# Mus musculus Sri (Sorcin) (entries 1 to 235 of 470)

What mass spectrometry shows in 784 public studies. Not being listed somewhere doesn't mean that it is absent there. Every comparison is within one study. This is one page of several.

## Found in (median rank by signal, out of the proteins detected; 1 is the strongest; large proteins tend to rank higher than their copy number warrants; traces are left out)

* large intestine | no. 77 of 7300 (1 study)
* kidney glomerulus | no. 92 of 8800 (1 study)
* MutuDC cells | no. 170 of 6400 (1 study)
* marginal zone B cells | no. 160 of 4900 (1 study)
* splenic marginal zone B cells | no. 160 of 4900 (1 study)
* peritoneal mast cells | no. 170 of 4700 (1 study)
* glomeruli | no. 280 of 9700 (1 study)
* forearm bone | no. 230 of 6400 (1 study)
* pelvis | no. 250 of 6100 (1 study)
* spleen T cells | no. 190 of 3300 (1 study)
* femur | no. 200 of 3700 (2 studies, 150 to 250)
* gonadal adipose tissue | no. 270 of 6400 (1 study)
* calvaria | no. 240 of 4600 (1 study)
* splenic CD4+ T cells | no. 140 of 1700 (1 study)
* activated splenocytes | no. 260 of 5000 (1 study)
* glomerulus | no. 240 of 4200 (5 studies, 56 to 540)
* ear dermis | no. 170 of 2000 (1 study)
* spleen | no. 300 of 6100 (13 studies, middle half 270 to 600)
* sciatic nerve | no. 300 of 5500 (6 studies, 240 to 1300)
* CD4+ T cells | no. 330 of 6100 (9 studies, middle half 220 to 420)
* peritoneal exudate cells | no. 290 of 4700 (1 study)
* pancreatic cancer cells | no. 360 of 7100 (1 study)
* kidney tubules | no. 340 of 6100 (2 studies, 280 to 390)
* microglia | no. 340 of 6000 (9 studies, middle half 290 to 400)
* Paneth cells | no. 310 of 4600 (1 study)
* intestinal epithelial cells | no. 400 of 7300 (1 study)
* colon (Mus musculus with Citrobacter rodentium) | no. 330 of 4700 (1 study)
* natural killer cells | no. 330 of 4600 (2 studies, 220 to 430)
* back skin dermis | no. 210 of 1900 (1 study)
* γδT17 cells | no. 380 of 6100 (1 study)
* stomach | no. 430 of 7700 (3 studies, 230 to 440)
* activated B cells | no. 450 of 7800 (2 studies, 200 to 700)
* distal colon | no. 400 of 6000 (1 study)
* lens fiber cells | no. 250 of 2300 (1 study)
* Hoxb8-derived neutrophils | no. 330 of 3900 (1 study)
* brain endothelial cells | no. 330 of 3700 (6 studies, 260 to 480)
* cecum | no. 350 of 4200 (1 study)
* mast cells | no. 450 of 6600 (1 study)
* small intestine | no. 430 of 6000 (2 studies, 100 to 760)
* bone marrow neutrophils | no. 340 of 3700 (4 studies, 160 to 970)
* proximal colon | no. 430 of 5900 (1 study)
* colon | no. 320 of 3300 (12 studies, middle half 260 to 410)
* midbrain | no. 400 of 5100 (1 study)
* Paneth cells (Mus musculus with Salmonella enterica) | no. 390 of 4600 (1 study)
* induced regulatory T cells | no. 360 of 3800 (1 study)
* pancreatic cancer organoids | no. 430 of 5100 (1 study)
* peripheral nerve | no. 340 of 2900 (1 study)
* thymus | no. 550 of 7800 (3 studies, 430 to 560)
* intestine | no. 480 of 6000 (4 studies, 180 to 1100)
* peritoneal macrophages | no. 520 of 6800 (1 study)
* colonic mucus | no. 250 of 1500 (1 study)
* synovial fluid | no. 280 of 2000 (1 study)
* lung neutrophils | no. 410 of 4000 (2 studies, 380 to 450)
* reticulocytes | no. 290 of 2000 (1 study)
* bone marrow | no. 360 of 2600 (5 studies, 140 to 440)
* leukemia stem cells | no. 540 of 6100 (2 studies, 330 to 750)
* gonadal white adipocytes | no. 610 of 7600 (1 study)
* alveolar macrophages | no. 450 of 4000 (1 study)
* jejunum | no. 490 of 4500 (4 studies, 340 to 630)
* lung | no. 520 of 5000 (22 studies, middle half 300 to 780)
* C2C12 cells | no. 590 of 6100 (2 studies, 520 to 650)
* intestinal organoids | no. 510 of 4600 (3 studies, 260 to 730)
* subcutaneous white adipose tissue | no. 590 of 6100 (3 studies, 240 to 740)
* tear fluid | no. 280 of 1300 (2 studies, 250 to 310)
* splenic red pulp macrophages | no. 620 of 6400 (1 study)
* cultured microglia | no. 660 of 7000 (1 study)
* monocytic MDSCs | no. 350 of 1900 (1 study)
* CD8+ T cells | no. 650 of 6500 (15 studies, middle half 480 to 1000)
* colon tuft cells | no. 230 of 830 (1 study)
* cortical astrocytes | no. 660 of 6500 (1 study)
* NIH-3T3 cells | no. 560 of 4600 (8 studies, middle half 480 to 800)
* dorsal root ganglion | no. 740 of 7900 (3 studies, 550 to 1500)
* naive CD8+ T cells | no. 590 of 4700 (2 studies, 100 to 1100)
* spleen B cells | no. 670 of 5900 (2 studies, 660 to 670)
* lymph node T cells | no. 730 of 7000 (1 study)
* Hoxb8-derived macrophages | no. 630 of 5100 (2 studies, 480 to 780)
* colon crypt stem cells | no. 350 of 1600 (1 study)
* B cells | no. 690 of 6000 (3 studies, 320 to 1200)
* blood basophils | no. 540 of 3700 (1 study)
* T cells | no. 640 of 5100 (4 studies, 260 to 820)
* seminal vesicle | no. 220 of 560 (1 study)
* cerebellum | no. 620 of 4500 (10 studies, middle half 450 to 850)
* cerebral microvessels | no. 440 of 2300 (1 study)
* bEnd.3 cells | no. 680 of 5300 (2 studies, 670 to 690)
* preMegE bone marrow progenitors | no. 620 of 4200 (1 study)
* pancreatic islets | no. 730 of 5700 (6 studies, 670 to 3900)
* ovary | no. 800 of 6900 (2 studies, 700 to 900)
* bone marrow-derived dendritic cells | no. 520 of 2900 (2 studies, 420 to 620)
* liver sinusoidal endothelial cells | no. 780 of 6500 (1 study)
* colon secretory progenitor cells | no. 330 of 1100 (1 study)
* preosteoclasts | no. 730 of 5600 (1 study)
* renal proximal tubule cells | no. 440 of 2000 (1 study)
* bone marrow-derived macrophages | no. 650 of 4300 (12 studies, middle half 500 to 1200)
* cytotoxic T cells | no. 810 of 6600 (5 studies, 680 to 1100)
* small cell lung cancer cells | no. 760 of 5700 (1 study)
* thoracic aorta | no. 910 of 7900 (1 study)
* cecal submucosal edema | no. 460 of 2100 (1 study)
* pancreatic beta cells | no. 540 of 2700 (2 studies, 350 to 720)
* pancreatic epithelial cells | no. 760 of 5400 (1 study)
* colon absorptive progenitor cells | no. 420 of 1600 (1 study)
* type II pneumocytes | no. 420 of 1600 (1 study)
* inhibitory forebrain neurons | no. 650 of 3800 (1 study)
* aorta | no. 560 of 2800 (6 studies, 360 to 950)
* colon epithelial cells | no. 730 of 4700 (5 studies, 510 to 1400)
* LLC cells | no. 790 of 5500 (1 study)
* subcutaneous adipose tissue | no. 850 of 6200 (2 studies, 550 to 1100)
* adipose tissue | no. 870 of 6500 (1 study)
* lung fibroblasts | no. 920 of 7100 (1 study)
* bronchoalveolar lavage fluid | no. 470 of 1900 (2 studies, 410 to 540)
* bone marrow-derived dendritic cells (Mus musculus with Murine coronavirus) | no. 560 of 2600 (1 study)
* alveolar type 2 cells | no. 680 of 3700 (1 study)
* cochlea | no. 400 of 1300 (1 study)
* epididymal white adipose tissue | no. 780 of 4800 (5 studies, 630 to 1200)
* bone marrow pro/pre-B cells | no. 740 of 4200 (1 study)
* colon enterocytes | no. 440 of 1500 (1 study)
* kidney | no. 800 of 4800 (28 studies, middle half 600 to 960)
* ileum | no. 690 of 3600 (2 studies, 630 to 760)
* preCFU-E bone marrow progenitors | no. 770 of 4400 (1 study)
* hepatoma cells | no. 1100 of 8600 (1 study)
* neural stem cells | no. 960 of 6500 (2 studies, 890 to 1000)
* RAW264.7 cells | no. 850 of 5100 (4 studies, 800 to 1200)
* saliva | no. 620 of 2700 (1 study)
* liver-recruited macrophages | no. 810 of 4600 (1 study)
* skin fibroblasts | no. 880 of 5400 (1 study)
* orthotopic ovarian tumor | no. 360 of 930 (1 study)
* visceral adipose tissue | no. 960 of 6300 (2 studies, 850 to 1100)
* astrocytes | no. 1000 of 6800 (2 studies, 970 to 1000)
* spinal cord | no. 700 of 3300 (5 studies, 590 to 1900)
* colon epithelium (Mus musculus with Citrobacter rodentium) | no. 1000 of 6300 (1 study)
* iKras PDAC cells | no. 900 of 5100 (1 study)
* AML12 cells | no. 810 of 4100 (3 studies, 590 to 1200)
* calvarial osteoblasts | no. 890 of 4800 (1 study)
* 3T3-L1 adipocytes | no. 700 of 3000 (1 study)
* cancer-associated fibroblasts | no. 960 of 5500 (1 study)
* muscle stem cells | no. 990 of 5900 (2 studies, 310 to 1700)
* bone marrow-derived macrophages (Mus musculus with Mycobacterium avium) | no. 600 of 2100 (1 study)
* cardiac outflow tract | no. 1000 of 6200 (1 study)
* Ba/F3 cells | no. 920 of 4900 (3 studies, 900 to 1100)
* AML cells | no. 980 of 5600 (1 study)
* IMG microglial cells | no. 1200 of 7700 (2 studies, 980 to 1400)
* Th2 cells | no. 1100 of 7200 (2 studies, 390 to 1900)
* blood myeloid cells | no. 1000 of 6000 (1 study)
* macrophages | no. 1000 of 5500 (2 studies, 840 to 1200)
* liver endothelial cells | no. 870 of 4100 (1 study)
* kidney abscess (Mus musculus with Staphylococcus aureus) | no. 630 of 2100 (1 study)
* trachea | no. 490 of 1300 (1 study)
* small intestine epithelium | no. 890 of 4200 (2 studies, 480 to 1300)
* feces (microbial community with Mus musculus) | no. 370 of 720 (2 studies, 300 to 440)
* CT26 cells | no. 640 of 2100 (1 study)
* B16 cells | no. 1000 of 5600 (1 study)
* T-cell blasts | no. 900 of 4100 (1 study)
* cerebrospinal fluid | no. 740 of 2800 (1 study)
* right ventricle | no. 970 of 4800 (4 studies, 800 to 1100)
* paw skin | no. 1200 of 6900 (2 studies, 860 to 1500)
* embryonic fibroblasts | no. 1000 of 5300 (24 studies, middle half 730 to 1200)
* lens | no. 790 of 3100 (2 studies, 670 to 910)
* corpus callosum | no. 1000 of 5100 (2 studies, 800 to 1200)
* left ventricle | no. 1000 of 4800 (5 studies, 800 to 1200)
* brown adipose tissue | no. 940 of 4300 (11 studies, middle half 810 to 1200)
* immortalized bone marrow-derived macrophages | no. 960 of 4400 (5 studies, 400 to 1500)
* hematopoietic stem cells | no. 570 of 1500 (3 studies, 230 to 610)
* MEF cells | no. 1100 of 5100 (1 study)
* reprogrammed hepatocytes | no. 910 of 3800 (1 study)
* gastric epithelial cells | no. 970 of 4400 (1 study)
* BMA3.1A7 cells | no. 1100 of 5500 (1 study)
* C2C12 myotubes | no. 910 of 3700 (4 studies, 380 to 3500)
* MPC3 cells | no. 750 of 2500 (1 study)
* Hepa 1-6 cells | no. 1300 of 7800 (1 study)
* dentate gyrus | no. 920 of 3800 (2 studies, 480 to 1400)
* prostate | no. 850 of 3100 (2 studies, 810 to 880)
* skin | no. 790 of 2600 (4 studies, 440 to 990)
* pericytes | no. 1100 of 5000 (1 study)
* mammary tumor cells | no. 820 of 2800 (2 studies, 590 to 1000)
* nucleus accumbens | no. 920 of 3400 (2 studies, 850 to 980)
* hepatocellular carcinoma tumor | no. 520 of 1100 (1 study)
* circle of Willis | no. 1000 of 4000 (1 study)
* hippocampal neurons | no. 1400 of 7300 (2 studies, 850 to 1900)
* hematopoietic progenitor cells | no. 1300 of 6600 (1 study)
* pre-B cells | no. 900 of 3000 (2 studies, 450 to 1300)
* sublingual gland | no. 1000 of 3900 (1 study)
* forebrain | no. 1100 of 4700 (2 studies, 980 to 1300)
* hypothalamus | no. 1000 of 3900 (9 studies, middle half 490 to 1100)
* GT1-7 cells | no. 1000 of 3700 (1 study)
* ileum (Mus musculus with Schistosoma mansoni) | no. 550 of 1100 (1 study)
* mIMCD-3 cells | no. 1200 of 5100 (2 studies, 620 to 1800)
* neural progenitor cells | no. 1200 of 4600 (2 studies, 990 to 1300)
* neocortex | no. 1200 of 5100 (1 study)
* cortex | no. 1100 of 4200 (3 studies, 790 to 1300)
* tendon | no. 940 of 3000 (2 studies, 750 to 1100)
* heart | no. 1100 of 3700 (32 studies, middle half 770 to 1200)
* pancreas | no. 1500 of 7000 (3 studies, 930 to 1800)
* neuroblastoma tumor | no. 1600 of 8200 (2 studies, 1600 to 1700)
* dentate gyrus granule cell layer | no. 1100 of 3700 (1 study)
* lung tumor | no. 1300 of 5000 (2 studies, 910 to 1600)
* cortical GFP-negative cells | no. 1100 of 3900 (2 studies, 620 to 1700)
* retina | no. 1200 of 4400 (13 studies, middle half 1100 to 1700)
* blood plasma | no. 600 of 1100 (5 studies, 460 to 890)
* thalamus | no. 1700 of 8800 (1 study)
* spinal cord macrophages | no. 1700 of 8400 (1 study)
* lineage-negative bone marrow cells | no. 1200 of 4000 (1 study)
* EpH4 cells | no. 800 of 1800 (1 study)
* blood progenitor cells | no. 1700 of 8300 (1 study)
* extensor digitorum longus muscle | no. 1100 of 3400 (2 studies)
* brain | no. 1300 of 4700 (44 studies, middle half 940 to 1600)
* LSK hematopoietic stem and progenitor cells | no. 740 of 1500 (1 study)
* B16-F10 cells | no. 1600 of 7400 (1 study)
* CLU177 cells | no. 1200 of 4100 (1 study)
* naive CD4+ T cells | no. 1100 of 3500 (4 studies, 320 to 1900)
* posterior presomitic mesoderm | no. 1700 of 7400 (1 study)
* cerebral cortex | no. 1300 of 4800 (14 studies, middle half 810 to 1500)
* cortico-hippocampal neurons | no. 1200 of 3800 (1 study)
* kidney medullary cells | no. 1300 of 4200 (1 study)
* Pfa1 cells | no. 1200 of 4100 (1 study)
* primary myoblasts | no. 1400 of 5000 (2 studies, 1200 to 1600)
* MH22a cells | no. 1500 of 6300 (1 study)
* heart left ventricle | no. 1100 of 2900 (5 studies, 890 to 1400)
* kidney (Mus musculus with Mouse kidney parvovirus) | no. 900 of 2100 (1 study)
* striatum | no. 1500 of 5400 (8 studies, middle half 1000 to 1900)
* BV-2 cells | no. 1300 of 4300 (4 studies, 1100 to 2300)
* prefrontal cortex | no. 1500 of 5600 (4 studies, 1200 to 2400)
* ventral tegmental area | no. 1100 of 3200 (1 study)
* somites | no. 1700 of 7500 (1 study)
* soleus muscle | no. 1300 of 4200 (7 studies, 1000 to 2500)
* bone marrow inflammatory monocytes | no. 1700 of 6700 (1 study)
* liver | no. 1400 of 4800 (83 studies, middle half 1200 to 1700)
* hippocampus | no. 1300 of 4300 (41 studies, middle half 940 to 1600)
* fibroblasts | no. 1600 of 6400 (2 studies, 1400 to 1900)
* N9 microglia | no. 1600 of 6300 (1 study)
* cortical cultures | no. 1300 of 4200 (1 study)
* podocytes | no. 1500 of 5500 (2 studies, 1400 to 1700)
* anterior presomitic mesoderm | no. 1800 of 7500 (1 study)
* cardiac endothelial cells | no. 960 of 2100 (1 study)
* submandibular gland | no. 1300 of 3900 (1 study)
* J774A.1 cells | no. 1600 of 5900 (1 study)
* glomerular endothelial cells | no. 1300 of 4000 (1 study)